== Neurospora crassa Citrate synthase (tca-2) ==

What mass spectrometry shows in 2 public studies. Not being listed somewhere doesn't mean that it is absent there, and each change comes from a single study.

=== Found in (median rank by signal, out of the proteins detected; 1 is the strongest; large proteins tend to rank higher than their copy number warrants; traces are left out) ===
• mycelium [rank 530 of 3600 (1 study)]
• conidia [rank 860 of 3600 (1 study)]
• cultured cells [rank 940 of 3600 (1 study)]